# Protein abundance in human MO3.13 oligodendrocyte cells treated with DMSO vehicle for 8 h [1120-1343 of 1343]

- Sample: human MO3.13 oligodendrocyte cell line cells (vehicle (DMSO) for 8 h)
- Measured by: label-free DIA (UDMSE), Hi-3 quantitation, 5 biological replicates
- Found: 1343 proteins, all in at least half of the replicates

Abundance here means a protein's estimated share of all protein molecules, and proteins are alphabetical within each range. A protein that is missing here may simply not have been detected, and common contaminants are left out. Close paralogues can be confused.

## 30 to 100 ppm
gene_name	accession	name
AFG2A	Q8NB90	ATPase family gene 2 protein homolog A
AGK	Q53H12	Acylglycerol kinase, mitochondrial
ARPC4	P59998	Actin-related protein 2/3 complex subunit 4
BRD9	Q9H8M2	Bromodomain-containing protein 9
CCAR1	Q8IX12	Cell division cycle and apoptosis regulator protein 1
CFL2	Q9Y281	Cofilin-2
CKB	P12277	Creatine kinase B-type
DDAH2	O95865	Putative hydrolase DDAH2
DNM3	Q9UQ16	Dynamin-3
GNAT1	P11488	Guanine nucleotide-binding protein G(t) subunit alpha-1
HDAC1	Q13547	Histone deacetylase 1
LSM7	Q9UK45	U6 snRNA-associated Sm-like protein LSm7
MRPL49	Q13405	Large ribosomal subunit protein mL49
NIPSNAP1	Q9BPW8	Protein NipSnap homolog 1
P4HA1	P13674	Prolyl 4-hydroxylase subunit alpha-1
PDS5B	Q9NTI5	Sister chromatid cohesion protein PDS5 homolog B
PIN1	Q13526	Peptidyl-prolyl cis-trans isomerase NIMA-interacting 1
PKDREJ	Q9NTG1	Polycystin family receptor for egg jelly
PRMT1	Q99873	Protein arginine N-methyltransferase 1
PUS7	Q96PZ0	Pseudouridylate synthase 7 homolog
RAB4A	P20338	Ras-related protein Rab-4A
RAP1B/RAP1BL	P61224	Ras-related protein Rap-1b
RCN3	Q96D15	Reticulocalbin-3
RHOA/RHOB	P61586	Transforming protein RhoA
SBDS	Q9Y3A5	Ribosome maturation protein SBDS
SEC23A	Q15436	Protein transport protein Sec23A
SMARCE1	Q969G3	SWI/SNF-related matrix-associated actin-dependent regulator of chromatin subfamily E member 1
SMCO2	A6NFE2	Single-pass membrane and coiled-coil domain-containing protein 2
SNAPC4	Q5SXM2	snRNA-activating protein complex subunit 4
SNW1	Q13573	SNW domain-containing protein 1
SRRT	Q9BXP5	Serrate RNA effector molecule homolog
TEX10	Q9NXF1	Testis-expressed protein 10
TNPO1	Q92973	Transportin-1
TRIO	O75962	Triple functional domain protein
TRMT112	Q9UI30	Multifunctional methyltransferase subunit TRM112-like protein
TXN	P10599	Thioredoxin
TXNDC17	Q9BRA2	Thioredoxin domain-containing protein 17
WDR46	O15213	WD repeat-containing protein 46

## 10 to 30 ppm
gene	accession	protein
ABCC5	O15440	ATP-binding cassette sub-family C member 5
ACTBL2	Q562R1	Beta-actin-like protein 2
ADAM10	O14672	Disintegrin and metalloproteinase domain-containing protein 10
AIMP1	Q12904	Aminoacyl tRNA synthase complex-interacting multifunctional protein 1
ARAP3	Q8WWN8	Arf-GAP with Rho-GAP domain, ANK repeat and PH domain-containing protein 3
ARF5	P84085	ADP-ribosylation factor 5
ATAD3B	Q5T9A4	ATPase family AAA domain-containing protein 3B
CHD8	Q9HCK8	Chromodomain-helicase-DNA-binding protein 8
CHD9	Q3L8U1	Chromodomain-helicase-DNA-binding protein 9
COG6	Q9Y2V7	Conserved oligomeric Golgi complex subunit 6
CTBP1	Q13363	C-terminal-binding protein 1
CTPS1	P17812	CTP synthase 1
DDX3Y	O15523	ATP-dependent RNA helicase DDX3Y
EEF1AKMT1	Q8WVE0	EEF1A lysine methyltransferase 1
ESRP2	Q9H6T0	Epithelial splicing regulatory protein 2
ESYT1	Q9BSJ8	Extended synaptotagmin-1
EXOSC2	Q13868	Exosome complex component RRP4
HNRNPCL3/HNRNPCL4/HNRNPCL2/…	B7ZW38	Heterogeneous nuclear ribonucleoprotein C-like 3
HOXD1	Q9GZZ0	Homeobox protein Hox-D1
ILVBL	A1L0T0	2-hydroxyacyl-CoA lyase 2
JPT1	Q9UK76	Jupiter microtubule associated homolog 1
KIF11	P52732	Kinesin-like protein KIF11
KIF26B	Q2KJY2	Kinesin-like protein KIF26B
LONP1	P36776	Lon protease homolog, mitochondrial
LOXL1	Q08397	Lysyl oxidase homolog 1
MAK16	Q9BXY0	Protein MAK16 homolog
METAP2	P50579	Methionine aminopeptidase 2
MICOS13	Q5XKP0	MICOS complex subunit MIC13
MRPL40	Q9NQ50	Large ribosomal subunit protein mL40
MTHFD1L	Q6UB35	Monofunctional C1-tetrahydrofolate synthase, mitochondrial
MYCBP	Q99417	c-Myc-binding protein
MYL2	P10916	Myosin regulatory light chain 2, ventricular/cardiac muscle isoform
NDUFB10	O96000	NADH dehydrogenase [ubiquinone] 1 beta subcomplex subunit 10
NHP2	Q9NX24	H/ACA ribonucleoprotein complex subunit 2
NOC4L	Q9BVI4	Nucleolar complex protein 4 homolog
NOD1	Q9Y239	Nucleotide-binding oligomerization domain-containing protein 1
NOP10	Q9NPE3	H/ACA ribonucleoprotein complex subunit 3
NUDT13	Q86X67	NAD(P)H pyrophosphatase NUDT13, mitochondrial
PABPC1L2A	Q5JQF8	Polyadenylate-binding protein 1-like 2
PAPSS1	O43252	Bifunctional 3'-phosphoadenosine 5'-phosphosulfate synthase 1
PAPSS2	O95340	Bifunctional 3'-phosphoadenosine 5'-phosphosulfate synthase 2
PCLAF	Q15004	PCNA-associated factor
PDCD6IP	Q8WUM4	Programmed cell death 6-interacting protein
PNMA1	Q8ND90	Paraneoplastic antigen Ma1
POLR2E	P19388	DNA-directed RNA polymerases I, II, and III subunit RPABC1
PPIAL4A/PPIAL4E/PPIAL4D/…	Q9Y536	Peptidyl-prolyl cis-trans isomerase A-like 4A
PPIL1	Q9Y3C6	Peptidyl-prolyl cis-trans isomerase-like 1
PPP2CA/PPP2CB	P67775	Serine/threonine-protein phosphatase 2A catalytic subunit alpha isoform
PRXL2A	Q9BRX8	Peroxiredoxin-like 2A
PSAT1	Q9Y617	Phosphoserine aminotransferase
PSIP1	O75475	PC4 and SFRS1-interacting protein
PURB	Q96QR8	Transcriptional regulator protein Pur-beta
PYGL	P06737	Glycogen phosphorylase, liver form
RAB15	P59190	Ras-related protein Rab-15
RAB35	Q15286	Ras-related protein Rab-35
RAB43	Q86YS6	Ras-related protein Rab-43
RALGAPA2	Q2PPJ7	Ral GTPase-activating protein subunit alpha-2
RBM28	Q9NW13	RNA-binding protein 28
RFC4	P35249	Replication factor C subunit 4
RIC8A	Q9NPQ8	Chaperone Ric-8A
RIOX1	Q9H6W3	Ribosomal oxygenase 1
RNPS1	Q15287	RNA-binding protein with serine-rich domain 1
RRAGB	Q5VZM2	Ras-related GTP-binding protein B
RTRAF	Q9Y224	RNA transcription, translation and transport factor protein
S100A13	Q99584	Protein S100-A13
SAR1A	Q9NR31	Small COPII coat GTPase SAR1A
SART1	O43290	U4/U6.U5 tri-snRNP-associated protein 1
SF3A2	Q15428	Splicing factor 3A subunit 2
SF3B5	Q9BWJ5	Splicing factor 3B subunit 5
SFN	P31947	14-3-3 protein sigma
SLC51B	Q86UW2	Organic solute transporter subunit beta
SPCS1	Q9Y6A9	Signal peptidase complex subunit 1
SRSF11	Q05519	Serine/arginine-rich splicing factor 11
STK26	Q9P289	Serine/threonine-protein kinase 26
STRAP	Q9Y3F4	Serine-threonine kinase receptor-associated protein
SUMO1	P63165	Small ubiquitin-related modifier 1
TAGLN3	Q9UI15	Transgelin-3
TBL1XR1	Q9BZK7	F-box-like/WD repeat-containing protein TBL1XR1
THOC6	Q86W42	THO complex subunit 6
TIMM44	O43615	Mitochondrial import inner membrane translocase subunit TIM44
TNXA	Q16473	Putative tenascin-XA
TPT1P8	Q9HAU6	Putative translationally-controlled tumor protein-like protein TPT1P8
TRIOBP	Q9H2D6	TRIO and F-actin-binding protein
UBE2V1	Q13404	Ubiquitin-conjugating enzyme E2 variant 1
UFM1	P61960	Ubiquitin-fold modifier 1
ULK1	O75385	Serine/threonine-protein kinase ULK1
VAPA	Q9P0L0	Vesicle-associated membrane protein-associated protein A
ZMPSTE24	O75844	CAAX prenyl protease 1 homolog

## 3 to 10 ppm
gene	accession	protein
AP2M1	Q96CW1	AP-2 complex subunit mu
ATP2A3	Q93084	Sarcoplasmic/endoplasmic reticulum calcium ATPase 3
CA9	Q16790	Carbonic anhydrase 9
CAMK2B/CAMK2D	Q13554	Calcium/calmodulin-dependent protein kinase type II subunit beta
CDHR4	A6H8M9	Cadherin-related family member 4
CEBPZ	Q03701	CCAAT/enhancer-binding protein zeta
CSNK2A2	P19784	Casein kinase II subunit alpha'
CUL3	Q13618	Cullin-3
DYRK1B	Q9Y463	Dual specificity tyrosine-phosphorylation-regulated kinase 1B
EFCAB11	Q9BUY7	EF-hand calcium-binding domain-containing protein 11
EIF1AX/EIF1AY	P47813	Eukaryotic translation initiation factor 1A, X-chromosomal
EIF2S3B	Q2VIR3	Eukaryotic translation initiation factor 2 subunit 3B
ESRP1	Q6NXG1	Epithelial splicing regulatory protein 1
EXOSC9	Q06265	Exosome complex component RRP45
GBP5	Q96PP8	Guanylate-binding protein 5
GNAI1	P63096	Guanine nucleotide-binding protein G(i) subunit alpha-1
GNAL	P38405	Guanine nucleotide-binding protein G(olf) subunit alpha
GNG10	P50151	Guanine nucleotide-binding protein G(I)/G(S)/G(O) subunit gamma-10
GSTK1	Q9Y2Q3	Glutathione S-transferase kappa 1
H1-1	Q02539	Histone H1.1
HMOX1	P09601	Heme oxygenase 1
IK	Q13123	Protein Red
KCTD12	Q96CX2	BTB/POZ domain-containing protein KCTD12
KGD4	P82909	Alpha-ketoglutarate dehydrogenase component 4
LSM5	Q9Y4Y9	U6 snRNA-associated Sm-like protein LSm5
MYL4	P12829	Myosin light chain 4
NRG2	O14511	Pro-neuregulin-2, membrane-bound isoform
NSA2	O95478	Ribosome biogenesis protein NSA2 homolog
PHF5A	Q7RTV0	PHD finger-like domain-containing protein 5A
POR	P16435	NADPH--cytochrome P450 reductase
POTEE	Q6S8J3	POTE ankyrin domain family member E
PTPRA	P18433	Receptor-type tyrosine-protein phosphatase alpha
RAB14	P61106	Ras-related protein Rab-14
RAB30	Q15771	Ras-related protein Rab-30
RAD23B	P54727	UV excision repair protein RAD23 homolog B
RCN2	Q14257	Reticulocalbin-2
SMS	P52788	Spermine synthase
TUBB4A	P04350	Tubulin beta-4A chain
TUBB8	Q3ZCM7	Tubulin beta-8 chain
UBC	P0CG48	Polyubiquitin-C
UBE2S	Q16763	Ubiquitin-conjugating enzyme E2 S
UGDH	O60701	UDP-glucose 6-dehydrogenase
UQCRB	P14927	Cytochrome b-c1 complex subunit 7
USP17L5/USP17L15/USP17L13/…	A8MUK1	Ubiquitin carboxyl-terminal hydrolase 17-like protein 5
VKORC1	Q9BQB6	Vitamin K epoxide reductase complex subunit 1
VMAC	Q2NL98	Vimentin-type intermediate filament-associated coiled-coil protein

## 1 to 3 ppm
gene	accession	protein
ACOT7	O00154	Cytosolic acyl coenzyme A thioester hydrolase
ALDOB	P05062	Fructose-bisphosphate aldolase B
C1GALT1C1L	P0DN25	C1GALT1-specific chaperone 1-like protein
CLEC3B	P05452	Tetranectin
CPA1	P15085	Carboxypeptidase A1
DDX49	Q9Y6V7	Probable ATP-dependent RNA helicase DDX49
ELF1	P32519	ETS-related transcription factor Elf-1
FKBP4	Q02790	Peptidyl-prolyl cis-trans isomerase FKBP4
H2AC20/H2AC18	Q16777	Histone H2A type 2-C
ILDR2	Q71H61	Immunoglobulin-like domain-containing receptor 2
ISM2	Q6H9L7	Isthmin-2
KATNAL2	Q8IYT4	Katanin p60 ATPase-containing subunit A-like 2
KHDRBS2	Q5VWX1	KH domain-containing, RNA-binding, signal transduction-associated protein 2
LGALS4	P56470	Galectin-4
LMAN2	Q12907	Vesicular integral-membrane protein VIP36
MRPL1	Q9BYD6	Large ribosomal subunit protein uL1m
MRPL12	P52815	Large ribosomal subunit protein bL12m
NKAPD1	Q6ZUT1	Uncharacterized protein NKAPD1
OTC	P00480	Ornithine transcarbamylase, mitochondrial
PSMB4	P28070	Proteasome subunit beta type-4
RGPD4	Q7Z3J3	RanBP2-like and GRIP domain-containing protein 4
SERPINF1	P36955	Pigment epithelium-derived factor
SSR1	P43307	Translocon-associated protein subunit alpha
TSSK4	Q6SA08	Testis-specific serine/threonine-protein kinase 4
UBE2M	P61081	NEDD8-conjugating enzyme Ubc12
WDR5	P61964	WD repeat-containing protein 5

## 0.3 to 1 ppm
symbol	protein_id	name
AFG2B	Q9BVQ7	ATPase family gene 2 protein homolog B
C6orf118	Q5T5N4	Uncharacterized protein C6orf118
CSTF1	Q05048	Cleavage stimulation factor subunit 1
CTSB	P07858	Cathepsin B
DNAJC8	O75937	DnaJ homolog subfamily C member 8
ECI2	O75521	Enoyl-CoA delta isomerase 2
GNAO1	P09471	Guanine nucleotide-binding protein G(o) subunit alpha
HNRNPA3	P51991	Heterogeneous nuclear ribonucleoprotein A3
LOX	P28300	Protein-lysine 6-oxidase
NFYB	P25208	Nuclear transcription factor Y subunit beta
QPRT	Q15274	Nicotinate-nucleotide pyrophosphorylase [carboxylating]
RAB3C	Q96E17	Ras-related protein Rab-3C
RAB5B	P61020	Ras-related protein Rab-5B
SH3GL1	Q99961	Endophilin-A2
SRI	P30626	Sorcin
TENM2	Q9NT68	Teneurin-2
ZNF598	Q86UK7	E3 ubiquitin-protein ligase ZNF598

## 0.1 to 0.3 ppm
symbol	accession	protein_name
PPIC	P45877	Peptidyl-prolyl cis-trans isomerase C
RAB3A	P20336	Ras-related protein Rab-3A
RPL37AP8	A6NKH3	Putative ribosomal protein eL43-like
S100A9	P06702	Protein S100-A9
SLIRP	Q9GZT3	SRA stem-loop-interacting RNA-binding protein, mitochondrial

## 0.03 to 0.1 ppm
gene	protein_id	description
RAB6B	Q9NRW1	Ras-related protein Rab-6B
XPNPEP3	Q9NQH7	Xaa-Pro aminopeptidase 3

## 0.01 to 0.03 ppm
gene	accession	protein_name
AHCYL1	O43865	S-adenosylhomocysteine hydrolase-like protein 1
GLRX5	Q86SX6	Glutaredoxin-related protein 5, mitochondrial